Title: Proteome of platelets isolated from healthy human peripheral blood [1-354 of 3542]

Platelets were purified from the peripheral blood of healthy human donors, with prostaglandin E1 added to keep them from activating. They served as the comparison material in a study of migrasomes, small vesicles that neutrophils shed as they migrate. Platelets are anucleate cell fragments that carry alpha granules loaded with adhesive and coagulation proteins, and a characteristic cytoskeleton built around beta-1 tubulin.

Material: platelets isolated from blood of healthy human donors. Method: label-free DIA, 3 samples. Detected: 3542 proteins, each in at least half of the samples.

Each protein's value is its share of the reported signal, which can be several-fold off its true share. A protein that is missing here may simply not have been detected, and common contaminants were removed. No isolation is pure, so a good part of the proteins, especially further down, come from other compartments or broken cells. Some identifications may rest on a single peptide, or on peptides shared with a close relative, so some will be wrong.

gene name,protein name,share (%),annotated in
ACTB,"Actin, cytoplasmic 1",10,cytoplasm and cytoskeleton
ALDOA,Fructose-bisphosphate aldolase A,2.6,cytoplasm and myofibril
GP1BB,Platelet glycoprotein Ib beta chain,2.1,membrane
HSP90AA1,Heat shock protein HSP 90-alpha,2,nucleus and cytoplasm
PFN1,Profilin-1,1.6,cytoplasm and cytoskeleton
ATP5F1A,"ATP synthase F(1) complex subunit alpha, mitochondrial",1.5,mitochondrion and cell membrane
FGA,Fibrinogen alpha chain,1.4,secreted
PF4,Platelet factor 4,1.3,secreted
GAPDH,Glyceraldehyde-3-phosphate dehydrogenase,1.2,cytoplasm and cytosol
TUBB4B,Tubulin beta-4B chain,1.2,cytoplasm and cytoskeleton
MYL6,Myosin light polypeptide 6,1.1,
FGB,Fibrinogen beta chain,1.1,secreted
HSPA8,Heat shock cognate 71 kDa protein,1,cytoplasm and melanosome
DPYSL2,Dihydropyrimidinase-related protein 2,0.95,cytoplasm and cytosol
F13A1,Coagulation factor XIII A chain,0.9,cytoplasm and secreted
TUBB1,Tubulin beta-1 chain,0.89,cytoplasm and cytoskeleton
MYH9,Myosin-9,0.81,cytoplasm and cytoskeleton
MYL6B,Myosin light chain 6B,0.8,
GSN,Gelsolin,0.8,cytoplasm and cytoskeleton
FGG,Fibrinogen gamma chain,0.75,secreted
PKM,Pyruvate kinase PKM,0.74,cytoplasm and nucleus
MYL12B/MYL12A,Myosin regulatory light chain 12B,0.72,
RDX,Radixin,0.71,cell membrane and cytoplasm
ITGA2B,Integrin alpha-IIb,0.68,membrane
ROCK2,Rho-associated protein kinase 2,0.61,cytoplasm and cell membrane
TUBA4A,Tubulin alpha-4A chain,0.55,cytoplasm and cytoskeleton
CD36,Platelet glycoprotein 4,0.53,cell membrane and membrane raft
CAVIN2,Caveolae-associated protein 2,0.53,cytoplasm and cytosol
RAP1B,Ras-related protein Rap-1b,0.5,cell membrane and cytoplasm
PF4V1,Platelet factor 4 variant,0.49,secreted
TAGLN2,Transgelin-2,0.48,
CORO1A,Coronin-1A,0.46,cytoplasm and cytoskeleton
STOM,Stomatin,0.45,cell membrane and cytoplasm
HSPA5,Endoplasmic reticulum chaperone BiP,0.43,endoplasmic reticulum and melanosome
THBS1,Thrombospondin-1,0.42,secreted and cell surface
TUBA1B,Tubulin alpha-1B chain,0.41,cytoplasm and cytoskeleton
TLN1,Talin-1,0.39,cell projection and ruffle membrane
RAC1,Ras-related C3 botulinum toxin substrate 1,0.39,cell membrane and melanosome
PGK1,Phosphoglycerate kinase 1,0.36,cytoplasm and cytosol
FLNA,Filamin-A,0.36,cytoplasm and cell cortex
ACTBL2,Beta-actin-like protein 2,0.35,cytoplasm and cytoskeleton
CLIC1,Chloride intracellular channel protein 1,0.35,nucleus and cytoplasm
UQCRC2,"Cytochrome b-c1 complex subunit 2, mitochondrial",0.34,mitochondrion
F5,Coagulation factor V,0.33,secreted
HSPA1A/HSPA1B,Heat shock 70 kDa protein 1A,0.33,cytoplasm and nucleus
CCT6A,T-complex protein 1 subunit zeta,0.32,cytoplasm
CLTC,Clathrin heavy chain 1,0.31,cytoplasmic vesicle membrane and membrane
CD9,CD9 antigen,0.31,cell membrane and membrane
ACTN1,Alpha-actinin-1,0.31,cytoplasm and cytoskeleton
RAB11B,Ras-related protein Rab-11B,0.3,recycling endosome membrane and cytoplasmic vesicle
TPM3,Tropomyosin alpha-3 chain,0.29,cytoplasm and cytoskeleton
ENO1,Alpha-enolase,0.28,cytoplasm and cell membrane
MIF,Macrophage migration inhibitory factor,0.28,secreted and cytoplasm
TPI1,Triosephosphate isomerase,0.28,cytoplasm
GP1BA,Platelet glycoprotein Ib alpha chain,0.28,membrane
TMSB4X,Thymosin beta-4,0.28,cytoplasm and cytoskeleton
CFL1,Cofilin-1,0.28,nucleus and cytoplasm
RAB7A,Ras-related protein Rab-7a,0.28,cytoplasmic vesicle and phagosome membrane
CAP1,Adenylyl cyclase-associated protein 1,0.27,cell membrane
PRKCSH,Glucosidase 2 subunit beta,0.27,endoplasmic reticulum
PLEK,Pleckstrin,0.27,
GPX1,Glutathione peroxidase 1,0.26,cytoplasm and mitochondrion
HDAC6,Protein deacetylase HDAC6,0.25,cytoplasm and cytoskeleton
GNB1,Guanine nucleotide-binding protein G(I)/G(S)/G(T) subunit beta-1,0.25,
CORO1B,Coronin-1B,0.23,cytoplasm and cytoskeleton
PSME1,Proteasome activator complex subunit 1,0.23,
PPIA,Peptidyl-prolyl cis-trans isomerase A,0.23,cytoplasm and secreted
CAPZA1,F-actin-capping protein subunit alpha-1,0.22,cytoplasm and cytoskeleton
FERMT3,Fermitin family homolog 3,0.22,cell projection and podosome
ILK,Scaffold protein ILK,0.22,cell junction and focal adhesion
CALM1/CALM2/CALM3,Calmodulin-1,0.21,cytoplasm and cytoskeleton
MDH1,"Malate dehydrogenase, cytoplasmic",0.21,cytoplasm and cytosol
GSTP1,Glutathione S-transferase P,0.2,cytoplasm and mitochondrion
MSN,Moesin,0.2,cell membrane and cytoplasm
CAT,Catalase,0.2,peroxisome
YWHAB,14-3-3 protein beta/alpha,0.2,cytoplasm and melanosome
PRDX6,Peroxiredoxin-6,0.2,cytoplasm and lysosome
SNCA,Alpha-synuclein,0.2,cytoplasm and membrane
CALR,Calreticulin,0.19,endoplasmic reticulum and cytoplasm
ITGB3,Integrin beta-3,0.19,cell membrane and cell projection
ACTR3,Actin-related protein 3,0.18,cytoplasm and cytoskeleton
CD47,Leukocyte surface antigen CD47,0.18,cell membrane
YWHAE,14-3-3 protein epsilon,0.18,nucleus and cytoplasm
CAPZA2,F-actin-capping protein subunit alpha-2,0.18,
RAB6B,Ras-related protein Rab-6B,0.17,Golgi and endoplasmic reticulum
HSP90B1,Endoplasmin,0.17,endoplasmic reticulum and sarcoplasmic reticulum lumen
EHD3,EH domain-containing protein 3,0.17,recycling endosome membrane and cell membrane
CTTN,Src substrate cortactin,0.17,cytoplasm and cytoskeleton
EEF1A1/EEF1A1P5,Elongation factor 1-alpha 1,0.17,cytoplasm and nucleus
WDR1,WD repeat-containing protein 1,0.17,cytoplasm and cytoskeleton
TUBB,Tubulin beta chain,0.17,cytoplasm and cytoskeleton
MMRN1,Multimerin-1,0.17,secreted
HSP90AB1,Heat shock protein HSP 90-beta,0.16,cytoplasm and melanosome
ARPC4,Actin-related protein 2/3 complex subunit 4,0.16,cytoplasm and cytoskeleton
IGHG2,Immunoglobulin heavy constant gamma 2,0.16,secreted and cell membrane
ZYX,Zyxin,0.16,cytoplasm and cytoskeleton
ADD1,Alpha-adducin,0.16,cytoplasm and cytoskeleton
VWF,von Willebrand factor,0.16,secreted and extracellular space
CAPZB,F-actin-capping protein subunit beta,0.15,cytoplasm and cytoskeleton
MYL9,Myosin regulatory light polypeptide 9,0.15,cytoplasm and cytoskeleton
PRDX1,Peroxiredoxin-1,0.15,cytoplasm and melanosome
CAPN1,Calpain-1 catalytic subunit,0.15,cytoplasm and cell membrane
FYB1,FYN-binding protein 1,0.15,cytoplasm and nucleus
CBR1,Carbonyl reductase [NADPH] 1,0.14,cytoplasm
GARS1,Glycine--tRNA ligase,0.14,cytoplasm and cell projection
ARPC1B,Actin-related protein 2/3 complex subunit 1B,0.14,cytoplasm and cytoskeleton
PPBP,Platelet basic protein,0.14,secreted
ARPC5,Actin-related protein 2/3 complex subunit 5,0.14,cytoplasm and cytoskeleton
PDCD6,Programmed cell death protein 6,0.14,endoplasmic reticulum and cytoplasmic vesicle
YWHAZ,14-3-3 protein zeta/delta,0.14,cytoplasm and melanosome
TMEM109,Voltage-gated monoatomic cation channel TMEM109,0.14,nucleus and endoplasmic reticulum
IDH2,"Isocitrate dehydrogenase [NADP], mitochondrial",0.14,mitochondrion
GNAQ,Guanine nucleotide-binding protein G(q) subunit alpha,0.14,cell membrane and Golgi
CCT4,T-complex protein 1 subunit delta,0.14,cytoplasm and melanosome
CFL2,Cofilin-2,0.13,nucleus and cytoplasm
COPS4,COP9 signalosome complex subunit 4,0.13,cytoplasm and nucleus
ATP5F1B,"ATP synthase F(1) complex subunit beta, mitochondrial",0.13,mitochondrion
VCP,Transitional endoplasmic reticulum ATPase,0.13,cytoplasm and cytosol
ASAP1,"Arf-GAP with SH3 domain, ANK repeat and PH domain-containing protein 1",0.12,cytoplasm and membrane
PDLIM1,PDZ and LIM domain protein 1,0.12,cytoplasm and cytoskeleton
CLU,Clusterin,0.12,secreted and cytoplasm
ALAD,Delta-aminolevulinic acid dehydratase,0.12,cytoplasm and cytosol
S100A4,Protein S100-A4,0.12,secreted and nucleus
PRDX2,Peroxiredoxin-2,0.12,cytoplasm
RHOA,Transforming protein RhoA,0.12,cell membrane and cytoplasm
TF,Serotransferrin,0.12,secreted
PA2G4,Proliferation-associated protein 2G4,0.12,cytoplasm and nucleus
TTR,Transthyretin,0.12,secreted and cytoplasm
EIF4A1,Eukaryotic initiation factor 4A-I,0.11,cytoplasm and perinuclear region
APOA1,Apolipoprotein A-I,0.11,secreted
TWF2,Twinfilin-2,0.11,cytoplasm and cytoskeleton
ACTR2,Actin-related protein 2,0.11,cytoplasm and cytoskeleton
TCP1,T-complex protein 1 subunit alpha,0.11,cytoplasm and cytosol
TPM4,Tropomyosin alpha-4 chain,0.1,cytoplasm and cytoskeleton
GSTO1,Glutathione S-transferase omega-1,0.1,cytoplasm and cytosol
HPRT1,Hypoxanthine-guanine phosphoribosyltransferase,0.1,cytoplasm
GNB4,Guanine nucleotide-binding protein subunit beta-4,0.096,
ST13,Hsc70-interacting protein,0.095,cytoplasm
HBD,Hemoglobin subunit delta,0.095,
NPEPPS,Puromycin-sensitive aminopeptidase,0.093,cytoplasm and cytosol
BLMH,Bleomycin hydrolase,0.093,cytoplasm and cytoplasmic granule
TMSB10,Thymosin beta-10,0.093,cytoplasm and cytoskeleton
NID1,Nidogen-1,0.092,secreted and extracellular space
ACTR1B,Beta-centractin,0.091,cytoplasm and cytoskeleton
TSPAN9,Tetraspanin-9,0.09,membrane
C1orf198,Uncharacterized protein C1orf198,0.09,cytoplasm
CMTM5,CKLF-like MARVEL transmembrane domain-containing protein 5,0.089,membrane
SEC31A,Protein transport protein Sec31A,0.089,cytoplasm and cytoplasmic vesicle
VASP,Vasodilator-stimulated phosphoprotein,0.088,cytoplasm and cytoskeleton
RSU1,Ras suppressor protein 1,0.088,
HLA-A,"HLA class I histocompatibility antigen, A alpha chain",0.087,cell membrane and endoplasmic reticulum
PDLIM5,PDZ and LIM domain protein 5,0.085,postsynaptic density and presynapse
PTPRJ,Receptor-type tyrosine-protein phosphatase eta,0.085,cell membrane and cell projection
GNAI2,Guanine nucleotide-binding protein G(i) subunit alpha-2,0.084,cytoplasm and cytoskeleton
HSPB1,Heat shock protein beta-1,0.084,cytoplasm and nucleus
PCBP1,Poly(rC)-binding protein 1,0.082,nucleus and cytoplasm
FHOD1,FH1/FH2 domain-containing protein 1,0.082,cytoplasm and cytoskeleton
PROS1,Vitamin K-dependent protein S,0.082,secreted
B2M,Beta-2-microglobulin,0.08,secreted and cell surface
RAN,GTP-binding nuclear protein Ran,0.08,nucleus and cytoplasm
TYMP,Thymidine phosphorylase,0.079,
GDI2,Rab GDP dissociation inhibitor beta,0.078,cytoplasm and membrane
VCL,Vinculin,0.077,cell membrane and cell junction
LDHB,L-lactate dehydrogenase B chain,0.076,cytoplasm and mitochondrion
UGP2,UTP--glucose-1-phosphate uridylyltransferase,0.076,cytoplasm
RAB6A,Ras-related protein Rab-6A,0.075,Golgi and cytoplasmic vesicle
PGM2,Phosphopentomutase,0.074,cytoplasm and cytosol
PDE5A,"cGMP-specific 3',5'-cyclic phosphodiesterase",0.073,
PDIA6,Protein disulfide-isomerase A6,0.073,endoplasmic reticulum and cell membrane
USP5,Ubiquitin carboxyl-terminal hydrolase 5,0.073,cytoplasm and stress granule
RAB14,Ras-related protein Rab-14,0.072,recycling endosome and early endosome membrane
PACSIN2,Protein kinase C and casein kinase substrate in neurons protein 2,0.072,cytoplasm and cytoskeleton
ANXA5,Annexin A5,0.071,
PDIA3,Protein disulfide-isomerase A3,0.071,endoplasmic reticulum and melanosome
GP5,Platelet glycoprotein V,0.07,membrane
PPP2CA,Serine/threonine-protein phosphatase 2A catalytic subunit alpha isoform,0.069,cytoplasm and nucleus
EMILIN1,EMILIN-1,0.068,secreted and extracellular space
HSPE1,"10 kDa heat shock protein, mitochondrial",0.068,mitochondrion
PRDX5,"Peroxiredoxin-5, mitochondrial",0.068,mitochondrion and cytoplasm
TMOD3,Tropomodulin-3,0.068,cytoplasm and cytoskeleton
ACLY,ATP-citrate synthase,0.068,cytoplasm and cytosol
TPD52L2,Tumor protein D54,0.067,
ARPC2,Actin-related protein 2/3 complex subunit 2,0.066,cytoplasm and cytoskeleton
CANX,Calnexin,0.065,endoplasmic reticulum and mitochondrion
RARS1,"Arginine--tRNA ligase, cytoplasmic",0.065,cytoplasm and cytosol
NHLRC2,NHL repeat-containing protein 2,0.065,cytoplasm and cytosol
CKAP5,Cytoskeleton-associated protein 5,0.065,cytoplasm and cytoskeleton
AP2A1,AP-2 complex subunit alpha-1,0.064,cell membrane and membrane
CRKL,Crk-like protein,0.064,
NNT,"NAD(P) transhydrogenase, mitochondrial",0.063,mitochondrion
PTPRA,Receptor-type tyrosine-protein phosphatase alpha,0.063,cell membrane and cell junction
TPP2,Tripeptidyl-peptidase 2,0.063,cytoplasm and nucleus
LYN,Tyrosine-protein kinase Lyn,0.063,cell membrane and nucleus
GRK2,Beta-adrenergic receptor kinase 1,0.063,cytoplasm and cell membrane
CPNE1,Copine-1,0.062,nucleus and cytoplasm
HSPA9,"Stress-70 protein, mitochondrial",0.062,mitochondrion and nucleus
ADH5,Alcohol dehydrogenase class-3,0.062,cytoplasm
SERPINB1,Leukocyte elastase inhibitor,0.061,secreted and cytoplasm
COTL1,Coactosin-like protein,0.061,cytoplasm and cytoskeleton
DDAH2,Putative hydrolase DDAH2,0.061,cytoplasm and mitochondrion
FKBP3,Peptidyl-prolyl cis-trans isomerase FKBP3,0.06,nucleus
ITGB1,Integrin beta-1,0.06,cell membrane and cell projection
DAAM1,Disheveled-associated activator of morphogenesis 1,0.06,cytoplasm and cytoskeleton
HPX,Hemopexin,0.06,secreted
SERPINA1,Alpha-1-antitrypsin,0.059,secreted and endoplasmic reticulum
NUDT2,Bis(5'-nucleosyl)-tetraphosphatase [asymmetrical],0.059,
GNB2,Guanine nucleotide-binding protein G(I)/G(S)/G(T) subunit beta-2,0.058,cytoplasm and perinuclear region
ACTN4,Alpha-actinin-4,0.058,nucleus and cytoplasm
EHD1,EH domain-containing protein 1,0.058,recycling endosome membrane and early endosome membrane
PRKCD,Protein kinase C delta type,0.058,cytoplasm and perinuclear region
YES1,Tyrosine-protein kinase Yes,0.057,cell membrane and cytoplasm
FKBP1A,Peptidyl-prolyl cis-trans isomerase FKBP1A,0.057,cytoplasm and cytosol
NME2,Nucleoside diphosphate kinase B,0.057,cytoplasm and cell projection
F11R,Junctional adhesion molecule A,0.057,cell junction and tight junction
NAP1L1,Nucleosome assembly protein 1-like 1,0.057,nucleus and melanosome
PGD,"6-phosphogluconate dehydrogenase, decarboxylating",0.056,cytoplasm
FN1,Fibronectin,0.056,secreted and extracellular space
PAFAH1B2,Platelet-activating factor acetylhydrolase IB subunit alpha2,0.056,cytoplasm
LTBP1,Latent-transforming growth factor beta-binding protein 1,0.055,secreted and extracellular space
MPP1,55 kDa erythrocyte membrane protein,0.055,cell membrane and cell projection
ATP1A1,Sodium/potassium-transporting ATPase subunit alpha-1,0.054,cell membrane and basolateral cell membrane
HYOU1,Hypoxia up-regulated protein 1,0.054,endoplasmic reticulum
AMPD2,AMP deaminase 2,0.054,
CCT8,T-complex protein 1 subunit theta,0.054,cytoplasm and cytoskeleton
PDCD6IP,Programmed cell death 6-interacting protein,0.053,cytoplasm and cytosol
DIAPH1,Protein diaphanous homolog 1,0.053,cell membrane and cell projection
SERPINB9,Serpin B9,0.053,cytoplasm
LRRC47,Leucine-rich repeat-containing protein 47,0.053,
RALB,Ras-related protein Ral-B,0.052,cell membrane and midbody
NHERF1,Na(+)/H(+) exchange regulatory cofactor NHE-RF1,0.052,cytoplasm and apical cell membrane
PLG,Plasminogen,0.052,secreted
CSRP1,Cysteine and glycine-rich protein 1,0.052,nucleus
PSMA4,Proteasome subunit alpha type-4,0.051,cytoplasm and nucleus
AK3,"GTP:AMP phosphotransferase AK3, mitochondrial",0.051,mitochondrion
ATIC,Bifunctional purine biosynthesis protein ATIC,0.051,cytoplasm and cytosol
AK1,Adenylate kinase isoenzyme 1,0.051,cytoplasm
USP14,Ubiquitin carboxyl-terminal hydrolase 14,0.051,cytoplasm and cell membrane
AP2S1,AP-2 complex subunit sigma,0.051,cell membrane and membrane
PLEC,Plectin,0.05,cytoplasm and cytoskeleton
CLIC4,Chloride intracellular channel protein 4,0.05,cytoplasm and cytoskeleton
SORD,Sorbitol dehydrogenase,0.049,mitochondrion and cell projection
PYGM,"Glycogen phosphorylase, muscle form",0.049,
DCTN2,Dynactin subunit 2,0.049,cytoplasm and cytoskeleton
PSMB8,Proteasome subunit beta type-8,0.049,cytoplasm and nucleus
CNDP2,Cytosolic non-specific dipeptidase,0.049,cytoplasm
TIMP1,Metalloproteinase inhibitor 1,0.049,secreted
GMPR,GMP reductase 1,0.048,
FLII,Protein flightless-1 homolog,0.048,nucleus and cytoplasm
RAB10,Ras-related protein Rab-10,0.048,cytoplasmic vesicle membrane and Golgi
PSMA1,Proteasome subunit alpha type-1,0.048,cytoplasm and nucleus
XPO6,Exportin-6,0.048,nucleus and cytoplasm
DBNL,Drebrin-like protein,0.047,cytoplasm and cytoskeleton
SNTB1,Beta-1-syntrophin,0.047,cell membrane and sarcolemma
GP9,Platelet glycoprotein IX,0.047,membrane
APMAP,Adipocyte plasma membrane-associated protein,0.046,membrane
PSMC3,26S proteasome regulatory subunit 6A,0.046,cytoplasm and nucleus
APEH,Acylamino-acid-releasing enzyme,0.046,cytoplasm
PNP,Purine nucleoside phosphorylase,0.046,cytoplasm
MCTS1,Malignant T-cell-amplified sequence 1,0.046,cytoplasm
ITGA6,Integrin alpha-6,0.046,cell membrane
PEBP1,Phosphatidylethanolamine-binding protein 1,0.045,cytoplasm
DEFA1/DEFA3,Neutrophil defensin 1,0.045,secreted
FLOT1,Flotillin-1,0.045,cell membrane and endosome
YWHAG,14-3-3 protein gamma,0.045,cytoplasm and cytosol
PAICS,Bifunctional phosphoribosylaminoimidazole carboxylase/phosphoribosylaminoimidazole succinocarboxamide synthetase,0.045,
CA1,Carbonic anhydrase 1,0.045,cytoplasm
BLOC1S1,Biogenesis of lysosome-related organelles complex 1 subunit 1,0.044,mitochondrion and cytoplasm
HLA-B,"HLA class I histocompatibility antigen, B alpha chain",0.044,cell membrane and endoplasmic reticulum
YARS1,"Tyrosine--tRNA ligase, cytoplasmic",0.044,cytoplasm and nucleus
GALK1,Galactokinase,0.044,
ARHGDIB,Rho GDP-dissociation inhibitor 2,0.043,cytoplasm and cytosol
LMAN1,Protein ERGIC-53,0.043,endoplasmic reticulum and Golgi
APPL2,DCC-interacting protein 13-beta,0.043,early endosome membrane and nucleus
MYO18A,Unconventional myosin-XVIIIa,0.043,Golgi and cytoplasm
IMPA1,Inositol monophosphatase 1,0.043,cytoplasm
PRKAR1A,cAMP-dependent protein kinase type I-alpha regulatory subunit,0.042,cell membrane
PSMA2,Proteasome subunit alpha type-2,0.042,cytoplasm and nucleus
PDCD10,Programmed cell death protein 10,0.042,cytoplasm and Golgi
PPP1CC,Serine/threonine-protein phosphatase PP1-gamma catalytic subunit,0.042,cytoplasm and nucleus
RNH1,Ribonuclease inhibitor,0.042,cytoplasm and nucleus
SOD1,Superoxide dismutase [Cu-Zn],0.042,cytoplasm and nucleus
TKT,Transketolase,0.041,
CCT5,T-complex protein 1 subunit epsilon,0.04,cytoplasm and cytoskeleton
ATP2A2,Sarcoplasmic/endoplasmic reticulum calcium ATPase 2,0.04,endoplasmic reticulum and sarcoplasmic reticulum membrane
INF2,Inverted formin-2,0.04,cytoplasm and perinuclear region
LONP1,"Lon protease homolog, mitochondrial",0.04,mitochondrion
IQGAP2,Ras GTPase-activating-like protein IQGAP2,0.04,
TBC1D13,TBC1 domain family member 13,0.04,membrane and cytoplasm
GSTK1,Glutathione S-transferase kappa 1,0.039,peroxisome
PRKACA,cAMP-dependent protein kinase catalytic subunit alpha,0.039,cytoplasm and cell membrane
PABPC1,Polyadenylate-binding protein 1,0.039,cytoplasm and stress granule
KRAS,GTPase KRas,0.039,cell membrane and endomembrane system
SLC2A3,"Solute carrier family 2, facilitated glucose transporter member 3",0.039,cell membrane and perikaryon
CTSD,Cathepsin D,0.039,lysosome and melanosome
NEDD8,Ubiquitin-like protein NEDD8,0.039,nucleus
C3,Complement C3,0.039,secreted and cell surface
ITGA2,Integrin alpha-2,0.039,membrane
GLUD1,"Glutamate dehydrogenase 1, mitochondrial",0.038,mitochondrion and endoplasmic reticulum
SERPINH1,Serpin H1,0.038,endoplasmic reticulum
PIN1,Peptidyl-prolyl cis-trans isomerase NIMA-interacting 1,0.038,nucleus and cytoplasm
SEPTIN11,Septin-11,0.038,cytoplasm and cytoskeleton
VDAC1,Non-selective voltage-gated ion channel VDAC1,0.037,mitochondrion and cell membrane
RAP2B,Ras-related protein Rap-2b,0.037,recycling endosome membrane
PSMA6,Proteasome subunit alpha type-6,0.037,cytoplasm and nucleus
ITPR2,"Inositol 1,4,5-trisphosphate-gated calcium channel ITPR2",0.037,endoplasmic reticulum and cytoplasmic vesicle
GSS,Glutathione synthetase,0.037,
C1QBP,"Complement component 1 Q subcomponent-binding protein, mitochondrial",0.037,mitochondrion and nucleus
PSMA7,Proteasome subunit alpha type-7,0.036,cytoplasm and nucleus
STXBP2,Syntaxin-binding protein 2,0.036,
GPI,Glucose-6-phosphate isomerase,0.036,cytoplasm and secreted
PSMA3,Proteasome subunit alpha type-3,0.036,cytoplasm and nucleus
SNAP23,Synaptosomal-associated protein 23,0.036,cell membrane and synapse
PECAM1,Platelet endothelial cell adhesion molecule,0.035,cell membrane and membrane raft
LDHA,L-lactate dehydrogenase A chain,0.035,cytoplasm
CA2,Carbonic anhydrase 2,0.035,cytoplasm and cell membrane
LGALS1,Galectin-1,0.035,secreted and extracellular space
FHL1,Four and a half LIM domains protein 1,0.034,cytoplasm and nucleus
ABCC4,ATP-binding cassette sub-family C member 4,0.034,basolateral cell membrane and apical cell membrane
BSG,Basigin,0.034,melanosome and cell membrane
BLVRA,Biliverdin reductase A,0.034,cytoplasm and cytosol
G6PD,Glucose-6-phosphate 1-dehydrogenase,0.034,cytoplasm and cytosol
SPTBN1,"Spectrin beta chain, non-erythrocytic 1",0.034,cytoplasm and cytoskeleton
C1R,Complement C1r subcomponent,0.034,secreted and cell surface
ARPC3,Actin-related protein 2/3 complex subunit 3,0.033,cytoplasm and cytoskeleton
UBA7,Ubiquitin-like modifier-activating enzyme 7,0.033,cytoplasm and nucleus
STX7,Syntaxin-7,0.033,early endosome membrane
G3BP1,Ras GTPase-activating protein-binding protein 1,0.032,cytoplasm and cytosol
PSMB4,Proteasome subunit beta type-4,0.032,cytoplasm and nucleus
HLA-C,"HLA class I histocompatibility antigen, C alpha chain",0.032,cell membrane and endoplasmic reticulum
CLINT1,Clathrin interactor 1,0.032,cytoplasm and perinuclear region
VTN,Vitronectin,0.032,secreted and extracellular space
SPCS3,Signal peptidase complex subunit 3,0.032,endoplasmic reticulum
PCBP3,Poly(rC)-binding protein 3,0.032,cytoplasm
ITGB5,Integrin beta-5,0.032,cell membrane
STIM1,Stromal interaction molecule 1,0.032,cell membrane and endoplasmic reticulum
DNM1,Dynamin-1,0.032,cell membrane and membrane
PSMA5,Proteasome subunit alpha type-5,0.031,cytoplasm and nucleus
EIF5A,Eukaryotic translation initiation factor 5A-1,0.031,cytoplasm and nucleus
GANAB,Neutral alpha-glucosidase AB,0.031,endoplasmic reticulum and Golgi
PTPN6,Tyrosine-protein phosphatase non-receptor type 6,0.031,cytoplasm and nucleus
CNN2,Calponin-2,0.03,
ARF4,ADP-ribosylation factor 4,0.03,Golgi and membrane
NID2,Nidogen-2,0.03,secreted and extracellular space
RAB27B,Ras-related protein Rab-27B,0.03,membrane and late endosome
FABP5,Fatty acid-binding protein 5,0.03,cytoplasm and nucleus
LIMS1,LIM and senescent cell antigen-like-containing domain protein 1,0.03,cell junction and focal adhesion
PSTPIP2,Proline-serine-threonine phosphatase-interacting protein 2,0.03,cytoplasm and membrane
ALDH16A1,Aldehyde dehydrogenase family 16 member A1,0.029,
SEPTIN7,Septin-7,0.029,cytoplasm and chromosome
ATP8A1,Phospholipid-transporting ATPase IA,0.029,cytoplasmic vesicle and secretory vesicle
RPE,Ribulose-phosphate 3-epimerase,0.029,
RUVBL1,RuvB-like 1,0.029,nucleus and nucleoplasm
ATP2C1,Calcium-transporting ATPase type 2C member 1,0.029,Golgi
PPP2R1A,Serine/threonine-protein phosphatase 2A 65 kDa regulatory subunit A alpha isoform,0.028,cytoplasm and nucleus

Platelet-specific proteins rank high, including glycoprotein Ib beta, platelet factor 4 and its variant, integrin alpha-IIb, CD36, beta-1 tubulin and thrombospondin-1. Fibrinogen chains, factor V and factor XIII A are also near the top, which fits alpha-granule stores and the cytoplasmic pool of factor XIII A, though plasma proteins such as albumin and an immunoglobulin heavy chain show that some plasma came through. Haemoglobin beta and alpha chains point to carryover of red blood cells into the preparation.